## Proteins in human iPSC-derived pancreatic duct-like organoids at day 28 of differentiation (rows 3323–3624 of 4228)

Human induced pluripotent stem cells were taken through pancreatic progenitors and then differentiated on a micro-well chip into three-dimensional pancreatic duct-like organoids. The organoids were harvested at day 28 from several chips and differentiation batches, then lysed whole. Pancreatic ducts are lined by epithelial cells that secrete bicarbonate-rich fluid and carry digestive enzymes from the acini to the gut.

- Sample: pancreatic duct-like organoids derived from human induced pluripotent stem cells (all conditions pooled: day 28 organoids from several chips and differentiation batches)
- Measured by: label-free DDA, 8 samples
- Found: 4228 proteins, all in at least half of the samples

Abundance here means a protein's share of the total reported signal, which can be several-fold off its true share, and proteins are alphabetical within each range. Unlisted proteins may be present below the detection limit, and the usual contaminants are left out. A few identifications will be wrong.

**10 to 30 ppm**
- ACOT8 (Acyl-coenzyme A thioesterase 8)
- ADO (2-aminoethanethiol dioxygenase)
- AGMAT (Guanidino acid hydrolase, mitochondrial)
- ANKRD28 (Serine/threonine-protein phosphatase 6 regulatory ankyrin repeat subunit A)
- C6orf120 (UPF0669 protein C6orf120)
- CAMSAP3 (Calmodulin-regulated spectrin-associated protein 3)
- CARS2 (Probable cysteine--tRNA ligase, mitochondrial)
- CCDC134 (Coiled-coil domain-containing protein 134)
- CDK9 (Cyclin-dependent kinase 9)
- COIL (Coilin)
- COMMD1 (COMM domain-containing protein 1)
- COMMD7 (COMM domain-containing protein 7)
- CRELD2 (Protein disulfide isomerase CRELD2)
- CSNK1D (Casein kinase I isoform delta)
- CTNND2 (Catenin delta-2)
- CTR9 (RNA polymerase-associated protein CTR9 homolog)
- DCAF7 (DDB1- and CUL4-associated factor 7)
- DECR2 (Peroxisomal 2,4-dienoyl-CoA reductase [(3E)-enoyl-CoA-producing])
- DHX29 (ATP-dependent RNA helicase DHX29)
- DOLPP1 (Dolichyldiphosphatase 1)
- EXOSC3 (Exosome complex component RRP40)
- FAM234A (Protein FAM234A)
- FIBP (Acidic fibroblast growth factor intracellular-binding protein)
- GBE1 (1,4-alpha-glucan-branching enzyme)
- GP2 (Pancreatic secretory granule membrane major glycoprotein GP2)
- GSK3A (Glycogen synthase kinase-3 alpha)
- GSKIP (GSK3B-interacting protein)
- GTF2B (Transcription initiation factor IIB)
- GXYLT1 (Glucoside xylosyltransferase 1)
- HEATR1 (HEAT repeat-containing protein 1)
- HINT3 (Adenosine 5'-monophosphoramidase HINT3)
- HNF1B (Hepatocyte nuclear factor 1-beta)
- IFT27 (Intraflagellar transport protein 27 homolog)
- IK (Protein Red)
- IRF2BP1 (Interferon regulatory factor 2-binding protein 1)
- ITPR2 (Inositol 1,4,5-trisphosphate-gated calcium channel ITPR2)
- MAN1B1 (Endoplasmic reticulum mannosyl-oligosaccharide 1,2-alpha-mannosidase)
- MAN2B2 (Epididymis-specific alpha-mannosidase)
- MAP4K4 (Mitogen-activated protein kinase kinase kinase kinase 4)
- MEMO1 (Protein MEMO1)
- MRPL2 (Large ribosomal subunit protein uL2m)
- MSRA (Mitochondrial peptide methionine sulfoxide reductase)
- NAALADL2 (Inactive N-acetylated-alpha-linked acidic dipeptidase-like protein 2)
- NMNAT1 (Nicotinamide/nicotinic acid mononucleotide adenylyltransferase 1)
- NMRAL1 (NmrA-like family domain-containing protein 1)
- NNMT (Nicotinamide N-methyltransferase)
- PBLD (Phenazine biosynthesis-like domain-containing protein)
- PDLIM4 (PDZ and LIM domain protein 4)
- PLEKHA7 (Pleckstrin homology domain-containing family A member 7)
- PRKACB (cAMP-dependent protein kinase catalytic subunit beta)
- RBX1 (E3 ubiquitin-protein ligase RBX1)
- RHEB (GTP-binding protein Rheb)
- RSF1 (Remodeling and spacing factor 1)
- RTL8A (Retrotransposon Gag-like protein 8A)
- SELENOT (Thioredoxin reductase-like selenoprotein T)
- SLC27A3 (Long-chain fatty acid transport protein 3)
- SLC35F6 (Solute carrier family 35 member F6)
- SLC44A4 (Choline transporter-like protein 4)
- SMNDC1 (Survival of motor neuron-related-splicing factor 30)
- SMPD4 (Sphingomyelin phosphodiesterase 4)
- ST14 (Suppressor of tumorigenicity 14 protein)
- STARD3NL (STARD3 N-terminal-like protein)
- STX16 (Syntaxin-16)
- TBL3 (Transducin beta-like protein 3)
- TPBG (Trophoblast glycoprotein)
- UBE2E3 (Ubiquitin-conjugating enzyme E2 E3)

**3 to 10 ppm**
- A1CF (APOBEC1 complementation factor)
- AARS2 (Alanine--tRNA ligase, mitochondrial)
- AARSD1 (Alanyl-tRNA editing protein Aarsd1)
- ACAD11 (Acyl-CoA dehydrogenase family member 11)
- ADGRL2 (Adhesion G protein-coupled receptor L2)
- AGO1 (Protein argonaute-1)
- AGPAT2 (1-acyl-sn-glycerol-3-phosphate acyltransferase beta)
- AKAP8L (A-kinase anchor protein 8-like)
- AKR1B10 (Aldo-keto reductase family 1 member B10)
- ALAD (Delta-aminolevulinic acid dehydratase)
- ALDH1L1 (Cytosolic 10-formyltetrahydrofolate dehydrogenase)
- ALKBH5 (RNA demethylase ALKBH5)
- ANKMY2 (Ankyrin repeat and MYND domain-containing protein 2)
- APOOL (MICOS complex subunit MIC27)
- ARFGAP3 (ADP-ribosylation factor GTPase-activating protein 3)
- ARHGAP8 (Rho GTPase-activating protein 8)
- ARHGEF40 (Rho guanine nucleotide exchange factor 40)
- ARMC1 (Armadillo repeat-containing protein 1)
- ARMC8 (Armadillo repeat-containing protein 8)
- ASCC2 (Activating signal cointegrator 1 complex subunit 2)
- ATP6V0A2 (V-type proton ATPase 116 kDa subunit a 2)
- BCL7C (B-cell CLL/lymphoma 7 protein family member C)
- BET1L (BET1-like protein)
- BLOC1S6 (Biogenesis of lysosome-related organelles complex 1 subunit 6)
- BTD (Biotinidase)
- C2CD5 (C2 domain-containing protein 5)
- C3orf38 (Uncharacterized protein C3orf38)
- CASP7 (Caspase-7)
- CBFB (Core-binding factor subunit beta)
- CC2D1A (Coiled-coil and C2 domain-containing protein 1A)
- CCNK (Cyclin-K)
- CCNY (Cyclin-Y)
- CD55 (Complement decay-accelerating factor)
- CDC16 (Cell division cycle protein 16 homolog)
- CDC23 (Cell division cycle protein 23 homolog)
- CERS6 (Ceramide synthase 6)
- CHKB (Choline/ethanolamine kinase)
- CIAO1 (Probable cytosolic iron-sulfur protein assembly protein CIAO1)
- CLGN (Calmegin)
- CLIP1 (CAP-Gly domain-containing linker protein 1)
- CNOT10 (CCR4-NOT transcription complex subunit 10)
- COMTD1 (Catechol O-methyltransferase domain-containing protein 1)
- COQ5 (2-methoxy-6-polyprenyl-1,4-benzoquinol methylase, mitochondrial)
- COQ7 (NADPH-dependent 3-demethoxyubiquinone 3-hydroxylase, mitochondrial)
- CWF19L1 (CWF19-like protein 1)
- DCP1A (mRNA-decapping enzyme 1A)
- DENND4C (DENN domain-containing protein 4C)
- DHFR (Dihydrofolate reductase)
- DNAJC5 (DnaJ homolog subfamily C member 5)
- DPY19L1 (Protein C-mannosyl-transferase DPY19L1)
- DPYSL4 (Dihydropyrimidinase-related protein 4)
- EIF2A (Eukaryotic translation initiation factor 2A)
- EIF4E2 (Eukaryotic translation initiation factor 4E type 2)
- EIF4G3 (Eukaryotic translation initiation factor 4 gamma 3)
- ELAC2 (Zinc phosphodiesterase ELAC protein 2)
- EMG1 (Ribosomal RNA small subunit methyltransferase NEP1)
- EPN1 (Epsin-1)
- EPS15 (Epidermal growth factor receptor substrate 15)
- ERBIN (Erbin)
- FAAH (Fatty-acid amide hydrolase 1)
- FAF1 (FAS-associated factor 1)
- FAHD2A (Oxaloacetate tautomerase FAHD2A, mitochondrial)
- FAM98A (Protein FAM98A)
- FLRT2 (Leucine-rich repeat transmembrane protein FLRT2)
- FMNL2 (Formin-like protein 2)
- FNDC3B (Fibronectin type III domain-containing protein 3B)
- FOCAD (Focadhesin)
- FOXP4 (Forkhead box protein P4)
- FRAS1 (Extracellular matrix organizing protein FRAS1)
- GATD1 (Glutamine amidotransferase-like class 1 domain-containing protein 1)
- GDA (Guanine deaminase)
- GFRA3 (GDNF family receptor alpha-3)
- GINS3 (DNA replication complex GINS protein PSF3)
- GLMP (Glycosylated lysosomal membrane protein)
- GNG10 (Guanine nucleotide-binding protein G(I)/G(S)/G(O) subunit gamma-10)
- GOLGA4 (Golgin subfamily A member 4)
- GPKOW (G-patch domain and KOW motifs-containing protein)
- GPX7 (Glutathione peroxidase 7)
- GTF3C2 (General transcription factor 3C polypeptide 2)
- GTPBP6 (Putative GTP-binding protein 6)
- HACL1 (2-hydroxyacyl-CoA lyase 1)
- HEPH (Hephaestin)
- HIF1AN (Hypoxia-inducible factor 1-alpha inhibitor)
- HPCAL1 (Hippocalcin-like protein 1)
- HPF1 (Histone PARylation factor 1)
- INPPL1 (Phosphatidylinositol 3,4,5-trisphosphate 5-phosphatase 2)
- INTS11 (Integrator complex subunit 11)
- INTS5 (Integrator complex subunit 5)
- IPO11 (Importin-11)
- ITGA1 (Integrin alpha-1)
- KDM3B (Lysine-specific demethylase 3B)
- KIFBP (KIF-binding protein)
- KIRREL1 (Kin of IRRE-like protein 1)
- L1CAM (Neural cell adhesion molecule L1)
- LAMA5 (Laminin subunit alpha-5)
- LEO1 (RNA polymerase-associated protein LEO1)
- LIMS1 (LIM and senescent cell antigen-like-containing domain protein 1)
- LRRC41 (Leucine-rich repeat-containing protein 41)
- LYPD3 (Ly6/PLAUR domain-containing protein 3)
- MAN1A2 (Mannosyl-oligosaccharide 1,2-alpha-mannosidase IB)
- MAP2K3 (Dual specificity mitogen-activated protein kinase kinase 3)
- MAP2K6 (Dual specificity mitogen-activated protein kinase kinase 6)
- MAPK13 (Mitogen-activated protein kinase 13)
- MAPK9 (Mitogen-activated protein kinase 9)
- MARK2 (Serine/threonine-protein kinase MARK2)
- MBD3 (Methyl-CpG-binding domain protein 3)
- MCFD2 (Multiple coagulation factor deficiency protein 2)
- MCMBP (Mini-chromosome maintenance complex-binding protein)
- MED20 (Mediator of RNA polymerase II transcription subunit 20)
- MED24 (Mediator of RNA polymerase II transcription subunit 24)
- MED30 (Mediator of RNA polymerase II transcription subunit 30)
- MGAT1 (Alpha-1,3-mannosyl-glycoprotein 2-beta-N-acetylglucosaminyltransferase)
- MGAT2 (Alpha-1,6-mannosyl-glycoprotein 2-beta-N-acetylglucosaminyltransferase)
- MIOS (GATOR2 complex protein MIOS)
- MMAA (Methylmalonic aciduria type A protein, mitochondrial)
- MON2 (Protein MON2 homolog)
- MORF4L1 (Mortality factor 4-like protein 1)
- MRPL18 (Large ribosomal subunit protein uL18m)
- MRPL48 (Large ribosomal subunit protein mL48)
- MRPL50 (Large ribosomal subunit protein mL50)
- MRPS14 (Small ribosomal subunit protein uS14m)
- MRPS30 (Large ribosomal subunit protein mL65)
- MRTO4 (mRNA turnover protein 4 homolog)
- MTX3 (Metaxin-3)
- MXRA7 (Matrix-remodeling-associated protein 7)
- MYL9 (Myosin regulatory light polypeptide 9)
- NAT1 (Arylamine N-acetyltransferase 1)
- NCAPD2 (Condensin complex subunit 1)
- NDUFAF1 (Complex I intermediate-associated protein 30, mitochondrial)
- NEDD4 (E3 ubiquitin-protein ligase NEDD4)
- NEK7 (Serine/threonine-protein kinase Nek7)
- NOP10 (H/ACA ribonucleoprotein complex subunit 3)
- NOP2 (28S rRNA (cytosine(4447)-C(5))-methyltransferase)
- NPEPL1 (Probable aminopeptidase NPEPL1)
- NT5C3A (Cytosolic 5'-nucleotidase 3A)
- NUDCD3 (NudC domain-containing protein 3)
- NUDT15 (Nucleotide triphosphate diphosphatase NUDT15)
- ODR4 (Protein odr-4 homolog)
- OTULIN (Ubiquitin thioesterase otulin)
- P3H4 (Endoplasmic reticulum protein SC65)
- PAAF1 (Proteasomal ATPase-associated factor 1)
- PALM (Paralemmin-1)
- PAM16 (Mitochondrial import inner membrane translocase subunit TIM16)
- PARD6B (Partitioning defective 6 homolog beta)
- PAWR (PRKC apoptosis WT1 regulator protein)
- PDZD11 (PDZ domain-containing protein 11)
- PERP (p53 apoptosis effector related to PMP-22)
- PHC2 (Polyhomeotic-like protein 2)
- PLPP6 (Polyisoprenoid diphosphate/phosphate phosphohydrolase PLPP6)
- PM20D2 (Xaa-Arg dipeptidase)
- PNKD (Probable thioesterase PNKD)
- POLB (DNA polymerase beta)
- PPP1R10 (Serine/threonine-protein phosphatase 1 regulatory subunit 10)
- PPP1R9B (Neurabin-2)
- PPP2R5A (Serine/threonine-protein phosphatase 2A 56 kDa regulatory subunit alpha isoform)
- PRKAR2B (cAMP-dependent protein kinase type II-beta regulatory subunit)
- PRPF38A (Pre-mRNA-splicing factor 38A)
- PRPF39 (Pre-mRNA-processing factor 39)
- PRRC2C (Protein PRRC2C)
- PSMG3 (Proteasome assembly chaperone 3)
- PTPRK (Receptor-type tyrosine-protein phosphatase kappa)
- PUM1 (Pumilio homolog 1)
- PURA (Transcriptional activator protein Pur-alpha)
- RAB27A (Ras-related protein Rab-27A)
- RABGGTB (Geranylgeranyl transferase type-2 subunit beta)
- RABL3 (Rab-like protein 3)
- RBM7 (RNA-binding protein 7)
- RCOR1 (REST corepressor 1)
- RHOF (Rho-related GTP-binding protein RhoF)
- RP2 (Protein XRP2)
- RPIA (Ribose-5-phosphate isomerase)
- RPL26L1 (Ribosomal protein uL24-like)
- RRM2 (Ribonucleoside-diphosphate reductase subunit M2)
- RTN1 (Reticulon-1)
- SAAL1 (Protein SAAL1)
- SCAF4 (SR-related and CTD-associated factor 4)
- SCARB1 (Scavenger receptor class B member 1)
- SDC2 (Syndecan-2)
- SDR9C7 (Short-chain dehydrogenase/reductase family 9C member 7)
- SEC11C (Signal peptidase complex catalytic subunit SEC11C)
- SERPINA5 (Plasma serine protease inhibitor)
- SFT2D3 (Vesicle transport protein SFT2C)
- SFXN2 (Sideroflexin-2)
- SLC12A4 (Solute carrier family 12 member 4)
- SLC16A3 (Monocarboxylate transporter 4)
- SLC25A29 (Mitochondrial basic amino acids transporter)
- SLC2A8 (Solute carrier family 2, facilitated glucose transporter member 8)
- SLC38A10 (Solute carrier family 38 member 10)
- SLC39A1 (Zinc transporter ZIP1)
- SLC41A3 (Solute carrier family 41 member 3)
- SLC67A1 (Solute carrier family 67 member A1)
- SLTM (SAFB-like transcription modulator)
- SNX18 (Sorting nexin-18)
- SORBS1 (Sorbin and SH3 domain-containing protein 1)
- SPARC (SPARC)
- SPAST (Spastin)
- SPATA20 (Spermatogenesis-associated protein 20)
- SPATS2L (SPATS2-like protein)
- STRBP (Spermatid perinuclear RNA-binding protein)
- STXBP1 (Syntaxin-binding protein 1)
- TAF9B (Transcription initiation factor TFIID subunit 9B)
- TBC1D24 (TBC1 domain family member 24)
- TBCC (Tubulin-specific chaperone C)
- TEX264 (Testis-expressed protein 264)
- THY1 (Thy-1 membrane glycoprotein)
- TIMM10B (Mitochondrial import inner membrane translocase subunit Tim10 B)
- TIMM21 (Mitochondrial import inner membrane translocase subunit Tim21)
- TIMM22 (Mitochondrial import inner membrane translocase subunit Tim22)
- TMCC3 (Transmembrane and coiled-coil domain protein 3)
- TMEM59 (Transmembrane protein 59)
- TMEM70 (Transmembrane protein 70, mitochondrial)
- TMEM9 (Proton-transporting V-type ATPase complex assembly regulator TMEM9)
- TMT1A (Thiol S-methyltransferase TMT1A)
- TOR1B (Torsin-1B)
- TRAPPC4 (Trafficking protein particle complex subunit 4)
- TRIM24 (Transcription intermediary factor 1-alpha)
- TRIP12 (E3 ubiquitin-protein ligase TRIP12)
- TSR2 (Pre-rRNA-processing protein TSR2 homolog)
- UBE2G2 (Ubiquitin-conjugating enzyme E2 G2)
- UBTD2 (Ubiquitin domain-containing protein 2)
- UGT2B15 (UDP-glucuronosyltransferase 2B15)
- UNC119B (Protein unc-119 homolog B)
- VMA22 (Vacuolar ATPase assembly protein VMA22)
- VPS11 (Vacuolar protein sorting-associated protein 11 homolog)
- VPS26C (Vacuolar protein sorting-associated protein 26C)
- VPS41 (Vacuolar protein sorting-associated protein 41 homolog)
- WARS2 (Tryptophan--tRNA ligase, mitochondrial)
- WASHC5 (WASH complex subunit 5)
- YIPF3 (Protein YIPF3)
- YME1L1 (ATP-dependent zinc metalloprotease YME1L1)
- YY1 (Transcriptional repressor protein YY1)
- ZC3H4 (Zinc finger CCCH domain-containing protein 4)
- ZMIZ2 (Zinc finger MIZ domain-containing protein 2)
- ZNF185 (Zinc finger protein 185)
- ZNF24 (Zinc finger protein 24)
- ZNF638 (Zinc finger protein 638)